Arabidopsis thaliana NUP107, Nuclear pore complex protein NUP107

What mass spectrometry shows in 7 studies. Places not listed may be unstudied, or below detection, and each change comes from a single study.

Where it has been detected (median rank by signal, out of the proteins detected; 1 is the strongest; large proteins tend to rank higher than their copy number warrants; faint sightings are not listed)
- seedling | rank 3700 of 5400 (2 studies, 3300 to 4000)
- seed | rank 4400 of 7800 (1 study)
- whole plant | rank 6800 of 10000 (1 study)

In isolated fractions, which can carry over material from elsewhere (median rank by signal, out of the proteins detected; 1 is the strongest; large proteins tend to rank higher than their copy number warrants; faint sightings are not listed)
- leaf nuclei, nuclear extract | rank 250 of 1600 (1 study)

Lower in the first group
- seeds of Arabidopsis thaliana accession Cvi-0 | imbibed (48 h) vs after-ripened seeds, monosomal fraction | 5.4× (n=3)

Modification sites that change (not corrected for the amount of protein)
- S1100 phosphorylation (Q8L748): Arabidopsis thaliana suspension cell cultures | phosphate vs phosphite | 5× lower (n=3)